LOC100285573 – Hexose transporter, Zea mays

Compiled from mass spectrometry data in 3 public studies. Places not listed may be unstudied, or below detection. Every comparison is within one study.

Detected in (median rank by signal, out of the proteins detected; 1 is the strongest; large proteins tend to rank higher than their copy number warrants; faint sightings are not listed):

root	#320 of 3100 (2 studies, 84 to 550)

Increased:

leaves of popcorn inbred line P2 (high nitrogen use efficiency) at V6 stage; low nitrogen (10% N) vs high nitrogen (100% N): 1.9× (n=3)
roots of popcorn inbred line P2 (high nitrogen use efficiency) at V6 stage; low nitrogen (10% N) vs high nitrogen (100% N): 2.1× (n=3)

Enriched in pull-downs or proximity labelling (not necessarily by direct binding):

streptavidin pull-downs from shoot apices of maize plants treated with biotin vs streptavidin pull-downs from shoot apices of maize non-transgenic plants treated with biotin; FEA3-TurboID pull-down vs non-transgenic pull-down: quantified only in FEA3-Turbo (n=3)